# vat1 – Synaptic vesicle membrane protein VAT-1 homolog in Danio rerio

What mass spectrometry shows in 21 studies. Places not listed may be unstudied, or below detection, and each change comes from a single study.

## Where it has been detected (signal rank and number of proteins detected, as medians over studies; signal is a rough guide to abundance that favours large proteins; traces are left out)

* brain	#23 of 800 (1 study)
* telencephalon	#22 of 700 (1 study)
* eye	#74 of 1700 (2 studies, 73 to 74)
* tectum and habenula	#52 of 720 (1 study)
* medulla oblongata	#68 of 580 (1 study)
* testis	#110 of 1100 (1 study)
* larva	#170 of 1300 (3 studies, 120 to 450)
* atrium	#400 of 5300 (1 study)
* larval trunk	#480 of 5700 (1 study)
* ventricle	#500 of 5000 (1 study)
* embryo	#480 of 3800 (3 studies, 370 to 880)
* sperm	#600 of 4700 (1 study)
* endothelial cells	#520 of 2000 (1 study)
* heart	#510 of 1200 (1 study)
* liver	#1200 of 5200 (1 study)
* gastrointestinal tract	#1100 of 1700 (1 study)
* PAC2 cells	#4200 of 6400 (1 study)

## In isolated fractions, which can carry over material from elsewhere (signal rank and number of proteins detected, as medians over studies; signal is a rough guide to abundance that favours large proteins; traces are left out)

* retina photoreceptors, outer segments	#66 of 1000 (1 study)
* brain, myelin	#67 of 480 (1 study)
* skeletal muscle, mitochondria	#110 of 1100 (1 study)

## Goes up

* zebrafish PAC2 embryonic cell line cultured cells; day 28 (late stationary phase) vs day 4 (early exponential phase): 2.9-fold (n=3)
* zebrafish PAC2 embryonic cell line cultured cells; day 18 (early stationary phase) vs day 7 (mid-exponential phase): 2.3-fold (n=3)